**SLFN12 (Ribonuclease SLFN12) in Homo sapiens**

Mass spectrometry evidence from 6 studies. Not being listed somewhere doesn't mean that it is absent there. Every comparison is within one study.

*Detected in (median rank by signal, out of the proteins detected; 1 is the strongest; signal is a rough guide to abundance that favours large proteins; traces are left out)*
- PANC-1 cells; rank 5200 of 8400 (1 study)

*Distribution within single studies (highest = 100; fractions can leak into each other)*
- COG-LL-356h cells 100, PF-382 cells 53, LC4-1 cells 50, MHH-CALL-2 cells 50, down to PEER cells 8

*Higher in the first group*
- human IMR90 lung fibroblasts; 8 uM Bortezomib (4 h) vs untreated, senescent cells: 2.1× (n=4)
- human SEM B-cell acute lymphoblastic leukemia cells carrying an auxin-inducible degron on CTCF; CTCF degradation by IAA (24 h) vs untreated: 1.4× (n=3)
- human SEM B-cell acute lymphoblastic leukemia cells carrying an auxin-inducible degron on CTCF; CTCF degradation by IAA (48 h) vs untreated: 1.3× (n=3)

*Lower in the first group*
- proliferative early-passage human IMR90 lung fibroblasts; DMAG-17 (3 days) vs untreated: quantified only in untreated (n=3)
- human U251 glioblastoma cells under continuous temozolomide treatment; temozolomide for 3 days vs untreated: 1.6× (n=5)
- human U251 glioblastoma cells under continuous temozolomide treatment; temozolomide for 6 days vs untreated: 2.1× (n=5)

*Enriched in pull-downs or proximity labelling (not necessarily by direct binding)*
- anti-GFP pull-downs from human hTERT-RPE1 WDR34-knockout cells stably expressing GFP-tagged proteins; GFP-WDR34 full-length pull-down vs GFP alone: 9.2× (n=2)